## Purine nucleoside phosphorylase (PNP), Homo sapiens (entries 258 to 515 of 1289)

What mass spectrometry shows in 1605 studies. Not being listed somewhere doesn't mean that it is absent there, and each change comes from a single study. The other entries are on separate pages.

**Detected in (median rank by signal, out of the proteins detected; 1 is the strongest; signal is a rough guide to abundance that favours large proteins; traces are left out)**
liver sinusoidal endothelial cells [#590 of 6800 (1 study)]
mature monocyte-derived dendritic cells [#440 of 3800 (1 study)]
ECRF24 cells [#410 of 3300 (1 study)]
Kasumi-1 cells [#480 of 4500 (3 studies, 230 to 550)]
HEK293 cells [#530 of 5400 (53 studies, middle half 420 to 620)]
pancreatic ductal adenocarcinoma cells [#270 of 1400 (1 study)]
limbal epithelial stem cells [#460 of 4100 (1 study)]
BE(2)-C cells [#530 of 5400 (2 studies, 430 to 640)]
bone marrow [#450 of 3800 (2 studies, 280 to 620)]
H4 neuroglioma cells [#430 of 3500 (1 study)]
SW620 cells [#520 of 5000 (6 studies, 350 to 1000)]
SU-DIPGXIII cells [#380 of 2600 (1 study)]
subcutaneous adipose tissue [#410 of 3100 (4 studies, 180 to 1200)]
hTERT RPE-1 cells [#630 of 7100 (3 studies, 500 to 920)]
articular chondrocytes [#470 of 4000 (2 studies, 280 to 660)]
exocrine pancreas parenchyma [#370 of 2500 (1 study)]
K562 cells [#580 of 5900 (23 studies, middle half 380 to 810)]
prostate cancer organoids [#630 of 7100 (1 study)]
MCF10A cells [#440 of 3400 (11 studies, middle half 370 to 770)]
cardiac fibroblasts [#420 of 3200 (2 studies, 370 to 480)]
SD-1 cells [#570 of 5700 (1 study)]
mesenchymal stem cells [#600 of 6300 (3 studies, 460 to 1200)]
MEL202 R625G-DEG cells [#670 of 7900 (1 study)]
AMO-1 cells [#550 of 5300 (1 study)]
uterine fluid [#380 of 2400 (1 study)]
giant cell tumor of bone cells [#640 of 7000 (1 study)]
RS4;11 cells [#580 of 5800 (1 study)]
A549-ACE2 cells (Homo sapiens with Severe acute respiratory syndrome-related coronavirus) [#580 of 5700 (1 study)]
Patu-T cells [#400 of 2800 (1 study)]
colon cancer cells [#600 of 6100 (1 study)]
dermal microvascular endothelial cells [#630 of 6700 (2 studies, 450 to 800)]
naive B cells [#440 of 3300 (2 studies, 360 to 530)]
NCI-H929 cells [#710 of 8500 (1 study)]
NB1 cells [#710 of 8300 (2 studies, 480 to 940)]
meibomian gland carcinoma cells [#480 of 3800 (1 study)]
CD4+ CAR-T cells [#560 of 5100 (1 study)]
SiHa cells (Homo sapiens with Human papillomavirus type 16) [#490 of 3900 (1 study)]
MCF7-TR cells [#440 of 3100 (1 study)]
SCC13 cells [#520 of 4400 (1 study)]
pancreatic tumor [#560 of 5100 (4 studies, 480 to 810)]
HT-29 cells [#660 of 7100 (6 studies, 570 to 2700)]
A549 cells (Homo sapiens with Simian adenovirus Y25 with Severe acute respiratory syndrome coronavirus 2) [#640 of 6400 (1 study)]
HT-1080 cells [#560 of 5000 (5 studies, 350 to 630)]
LOUCY cells [#480 of 3600 (1 study)]
A673 cells [#620 of 5900 (2 studies, 520 to 720)]
SUP-T1 cells [#420 of 2700 (2 studies, 410 to 420)]
HPB-ALL cells [#460 of 3200 (1 study)]
tumor interstitial fluid [#300 of 1400 (2 studies, 270 to 330)]
GSC456 glioblastoma stem cells [#680 of 7000 (1 study)]
semen [#290 of 1300 (2 studies, 170 to 400)]
adrenal medulla [#400 of 2400 (1 study)]
KG-1 cells [#630 of 6000 (1 study)]
A549-ACE2 cells (Homo sapiens with Severe acute respiratory syndrome coronavirus 2) [#610 of 5700 (3 studies, 600 to 630)]
SGBS preadipocytes [#420 of 2600 (1 study)]
NT2-D1 cells [#560 of 4800 (1 study)]
A549-ACE2 cells [#610 of 5700 (3 studies, 590 to 780)]
A549 cells [#640 of 6200 (30 studies, middle half 420 to 810)]
MCF7 cells [#530 of 4200 (37 studies, middle half 400 to 820)]
inner limiting membrane [#210 of 670 (1 study)]
CD4+ T cells [#600 of 5200 (4 studies, 270 to 2600)]
cultured breast cell line [#690 of 6900 (1 study)]
PEER cells [#480 of 3400 (1 study)]
MOLT-4 cells [#620 of 5600 (2 studies, 510 to 730)]
lymphoblastoid cells [#500 of 3600 (2 studies, 430 to 570)]
colorectal tumor [#530 of 4000 (5 studies, 280 to 640)]
BeWo b30 cells [#530 of 4000 (1 study)]
OCI-AML3 cells [#550 of 4300 (3 studies, 460 to 600)]
KM12L4a cells [#630 of 5600 (1 study)]
ACHN cells [#490 of 3400 (1 study)]
HPDE cells [#420 of 2500 (1 study)]
SiHa cells [#320 of 1400 (1 study)]
A549-hACE2 cells [#700 of 6700 (1 study)]
OCI cells [#460 of 2900 (1 study)]
iPSC-derived cardiomyocyte differentiation culture [#560 of 4400 (1 study)]
LNCaP cells [#600 of 5000 (8 studies, middle half 350 to 840)]
DLD-1 cells [#560 of 4200 (8 studies, middle half 510 to 580)]
choroid plexus organoids [#680 of 6300 (1 study)]
LS174T cells [#590 of 4700 (2 studies, 480 to 700)]
monocytes [#460 of 2900 (4 studies, 130 to 1000)]
A549-hACE2 cells (Homo sapiens with Severe acute respiratory syndrome coronavirus 2) [#710 of 6700 (1 study)]
pleura [#640 of 5500 (1 study)]
OCI-Ly1 cells [#770 of 7900 (1 study)]
HUVEC-CS cells [#670 of 5900 (1 study)]
QBI-293 cells [#730 of 7000 (1 study)]
SNU-C5 cells (Homo sapiens with Escherichia coli) [#830 of 9100 (1 study)]
lung tumor [#600 of 4700 (5 studies, 350 to 2000)]
tonsil [#520 of 3600 (2 studies, 420 to 620)]
786-O cells [#350 of 1600 (3 studies, 55 to 750)]
ovarian carcinoma [#580 of 4400 (1 study)]
pancreatic stellate cells [#570 of 4200 (1 study)]
CD34+ bone marrow cells [#560 of 4100 (1 study)]
rectal cancer [#560 of 4000 (1 study)]
ALL-SIL cells [#510 of 3300 (1 study)]
HPAC cells [#440 of 2400 (3 studies, 390 to 730)]
H1792 cells [#480 of 2900 (1 study)]
induced pluripotent stem cells [#750 of 7000 (20 studies, middle half 540 to 1100)]
PC-3 and PC-3M cells [#460 of 2600 (1 study)]
sonicate fluid [#390 of 1900 (2 studies, 300 to 470)]
myoblasts (Homo sapiens with Zika virus) [#520 of 3300 (1 study)]
JSQ-3 cells [#520 of 3300 (1 study)]
lentoid bodies [#850 of 8700 (1 study)]
A375R cells [#680 of 5600 (1 study)]
colon mucosa [#560 of 3700 (4 studies, 440 to 780)]
bladder cancer cell lines [#640 of 4900 (1 study)]
22Rv1 cells [#650 of 5100 (9 studies, middle half 560 to 760)]
HAP1 cells [#770 of 7000 (12 studies, middle half 680 to 890)]
HCCLM3 cells [#710 of 5800 (1 study)]
PL45 cells [#460 of 2500 (1 study)]
epiretinal membrane [#310 of 1200 (1 study)]
SNU-C5 cells [#830 of 8000 (1 study)]
urothelial tumor cells [#570 of 3700 (1 study)]
medulloblastoma [#820 of 7700 (2 studies, 530 to 1100)]
A549 cells (Homo sapiens with Severe acute respiratory syndrome coronavirus 2) [#600 of 4100 (4 studies, 270 to 1900)]
AsPC-1 cells [#590 of 4000 (3 studies, 380 to 610)]
CFPAC-1 cells [#440 of 2200 (2 studies, 420 to 460)]
T47D cells [#620 of 4300 (8 studies, middle half 450 to 780)]
occipital artery [#610 of 4200 (1 study)]
H460 cells [#650 of 4800 (2 studies, 290 to 1000)]
aortic smooth muscle cells [#690 of 5300 (1 study)]
ES-2 cells [#660 of 4800 (1 study)]
telencephalic organoids [#730 of 5900 (1 study)]
urothelial cells (Homo sapiens with BK polyomavirus) [#820 of 7500 (1 study)]
keratinocytes [#610 of 4100 (6 studies, 310 to 1900)]
colon [#630 of 4300 (9 studies, middle half 550 to 920)]
RPTEC/TERT1 cells [#550 of 3300 (2 studies, 320 to 780)]
BT-20 cells [#740 of 6000 (2 studies, 350 to 1100)]
JJN-3 cells [#880 of 8400 (1 study)]
ileum [#570 of 3500 (1 study)]
NCI-H292 cells [#430 of 2000 (1 study)]
intestine [#470 of 2400 (2 studies, 420 to 520)]
A549 cells (Homo sapiens with Human adenovirus C serotype 5) [#730 of 5600 (1 study)]
pancreatic β-like cell spheroids [#470 of 2400 (1 study)]
MDA-MB-436 cells [#390 of 1600 (1 study)]
JHOC-5 cells [#810 of 6900 (2 studies, 780 to 840)]
oral squamous cell carcinoma [#660 of 4600 (1 study)]
A375 cells [#730 of 5600 (14 studies, middle half 660 to 920)]
renal proximal tubular epithelial cells (Homo sapiens with BK polyomavirus) [#850 of 7500 (1 study)]
NT2 cells [#770 of 6100 (2 studies, 760 to 780)]
liver [#670 of 4700 (21 studies, middle half 520 to 920)]
urothelial cells [#860 of 7500 (1 study)]
92-1 cells [#540 of 2900 (1 study)]
alveoli [#370 of 1400 (1 study)]
renal proximal tubular epithelial cells [#870 of 7500 (1 study)]
trophoblast stem cells [#720 of 5200 (2 studies, 680 to 760)]
olfactory neuroepithelial cells [#540 of 2900 (1 study)]
hESC-derived organoids [#850 of 7200 (1 study)]
MDA-MB-231 cells [#650 of 4100 (40 studies, middle half 430 to 920)]
HFF-1 cells (Homo sapiens with Human betaherpesvirus 5) [#720 of 5100 (1 study)]
gingival crevicular fluid (Homo sapiens with microbial community) [#500 of 2500 (1 study)]
U-87 MG cells [#870 of 7400 (3 studies, 510 to 1400)]
A431/CCKBR cells [#600 of 3500 (1 study)]
LNCaP-abl cells [#440 of 1900 (1 study)]
bone marrow mesenchymal progenitor cells [#600 of 3500 (1 study)]
RMG-1 cells [#510 of 2500 (1 study)]
iPSC-derived microglia [#710 of 4800 (4 studies, 340 to 1100)]
abdominal aorta [#250 of 600 (1 study)]
HCT116 cells [#740 of 5300 (33 studies, middle half 530 to 960)]
KGN cells [#660 of 4100 (3 studies, 460 to 1300)]
SW48 cells [#600 of 3400 (1 study)]
gastric cancer cell lines [#890 of 7500 (1 study)]
cerebellum [#630 of 3700 (5 studies, 480 to 1100)]
UM-UC-3 cells [#670 of 4100 (2 studies, 570 to 770)]
QH cells [#620 of 3500 (1 study)]
LM2 cells [#900 of 7400 (1 study)]
HepAD38 cells [#700 of 4400 (1 study)]
iPSC-derived myoblasts [#800 of 5700 (1 study)]
saliva (microbial community with Homo sapiens) [#360 of 1100 (1 study)]
skin-derived mast cells [#680 of 4100 (1 study)]
Burkitt lymphoma tumor [#740 of 4900 (1 study)]
HEL cells [#800 of 5500 (1 study)]
cholangiocytes [#930 of 7500 (1 study)]
lung [#610 of 3200 (10 studies, middle half 510 to 1000)]
BJ-5ta cells [#860 of 6400 (1 study)]
glioblastoma stem cells [#630 of 3400 (1 study)]
pancreatic cancer cells [#850 of 6300 (3 studies, 320 to 2500)]
LX-2 cells [#920 of 7300 (2 studies, 860 to 990)]
293T cells [#790 of 5400 (2 studies, 340 to 1200)]
prostate tumor xenograft [#420 of 1500 (1 study)]
143B cells [#730 of 4500 (1 study)]
Caco-2 cells [#730 of 4500 (7 studies, 140 to 1900)]
3D bone model [#630 of 3300 (1 study)]
hepatocytes [#650 of 3500 (7 studies, 510 to 1400)]
HK-2 cells (Homo sapiens with Severe acute respiratory syndrome coronavirus 2) [#720 of 4300 (1 study)]
bone marrow mesenchymal stem cells [#690 of 4000 (3 studies, 360 to 1100)]
Expi293F cells [#640 of 3400 (1 study)]
cerebral organoids [#840 of 5700 (8 studies, middle half 820 to 1100)]
BLM cells [#970 of 7700 (1 study)]
fibroblasts (Homo sapiens with human cytomegalovirus) [#900 of 6600 (1 study)]
synovial membrane [#920 of 7000 (1 study)]
temporal artery [#720 of 4200 (1 study)]
A431 cells [#870 of 6200 (4 studies, 670 to 2300)]
ovarian tumor [#950 of 7300 (3 studies, 490 to 1000)]
U1 cells (Homo sapiens with Human immunodeficiency virus 1) [#890 of 6400 (1 study)]
gingival crevicular fluid [#330 of 880 (1 study)]
RT-112 cells [#570 of 2600 (2 studies, 440 to 700)]
OKF6/TERT1 cells [#720 of 4100 (1 study)]
regulatory T cells [#620 of 3100 (1 study)]
breast tumor [#680 of 3700 (8 studies, middle half 600 to 1100)]
3D intestinal model (Homo sapiens with Entamoeba histolytica) [#400 of 1200 (1 study)]
SW480 cells [#910 of 6500 (9 studies, middle half 520 to 1200)]
COR-L24 cells [#1000 of 8500 (1 study)]
breast [#580 of 2600 (5 studies, 340 to 1100)]
SEM cells [#1000 of 8100 (1 study)]
MM.1S cells [#860 of 5600 (8 studies, middle half 650 to 1300)]
neuroblastoma cells [#590 of 2700 (2 studies, 540 to 640)]
lens [#340 of 880 (2 studies, 270 to 400)]
HaCaT cells [#570 of 2500 (9 studies, middle half 560 to 810)]
dental pulp stem cells [#760 of 4400 (1 study)]
brainstem [#730 of 4000 (1 study)]
H1688 cells [#540 of 2200 (1 study)]
diffuse intrinsic pontine glioma cells [#590 of 2600 (1 study)]
bone marrow plasma cells [#820 of 4900 (2 studies, 740 to 900)]
luminal progenitor cells [#890 of 5800 (1 study)]
low-grade serous ovarian carcinoma cell lines [#860 of 5500 (1 study)]
HCA2 fibroblasts [#520 of 2000 (1 study)]
cartilage chondrocytes [#650 of 3100 (1 study)]
duodenum [#430 of 1300 (2 studies, 400 to 460)]
pancreatic stroma [#530 of 2000 (1 study)]
SUIT-2 cells [#570 of 2300 (2 studies, 500 to 640)]
RD cells (Homo sapiens with Enterovirus A71) [#610 of 2600 (1 study)]
arterial media [#310 of 670 (1 study)]
articular cartilage [#740 of 3800 (2 studies, 410 to 1100)]
thyroid gland [#750 of 4000 (3 studies, 520 to 1000)]
PNT1A cells [#870 of 5300 (1 study)]
SUIT-2.028 cells [#500 of 1700 (1 study)]
esophageal epithelium [#600 of 2500 (1 study)]
SCC61 cells [#690 of 3300 (1 study)]
chronic lymphocytic leukemia cells [#750 of 3800 (3 studies, 490 to 810)]
Huh7 xenograft tumor (Homo sapiens with Mus musculus) [#810 of 4400 (1 study)]
colon goblet cells [#1000 of 6800 (1 study)]
Caki-1 cells [#570 of 2200 (3 studies, 510 to 670)]
HGEK-16 gingival keratinocytes (Homo sapiens with Aggregatibacter actinomycetemcomitans) [#710 of 3300 (1 study)]
bone marrow stromal cells [#650 of 2800 (2 studies, 500 to 810)]
urothelial tumoroids [#760 of 3800 (1 study)]
thymus [#680 of 3100 (1 study)]
SW480 and SW620 cells [#750 of 3700 (1 study)]
Hep3B2.1-7 cells [#1000 of 6600 (1 study)]
SQ20B cells [#710 of 3200 (1 study)]
Hs68 cells [#420 of 1200 (1 study)]
T-ALL cells [#870 of 4800 (2 studies, 790 to 950)]
thyroid [#550 of 1900 (2 studies, 380 to 730)]
HGEK-16 gingival keratinocytes (Homo sapiens with Aggregatibacter aphrophilus with Aggregatibacter actinomycetemcomitans) [#730 of 3300 (1 study)]
HepG2 cells [#980 of 6000 (20 studies, middle half 770 to 1400)]
primary hepatocytes [#890 of 4900 (3 studies, 530 to 920)]
myoblasts [#660 of 2700 (2 studies, 460 to 850)]
trophectoderm stem cells [#700 of 3000 (1 study)]
monocyte-derived dendritic cells [#590 of 2100 (1 study)]
Panc-1 cells [#930 of 5300 (7 studies, 580 to 1200)]
pancreatic tumor epithelium [#720 of 3200 (1 study)]
C1R cells [#610 of 2200 (1 study)]
nasal secretions [#480 of 1400 (1 study)]
circulating osteoprogenitor cells [#690 of 2900 (1 study)]
brain [#920 of 5100 (3 studies, 470 to 1900)]
upper respiratory tract swabs (Homo sapiens with Severe acute respiratory syndrome coronavirus 2) [#450 of 1200 (1 study)]
MO3.13 cells [#720 of 3200 (1 study)]
SK-HEP-1 cells [#780 of 3600 (1 study)]
naive pluripotent stem cells [#850 of 4300 (1 study)]
H292 cells [#530 of 1700 (1 study)]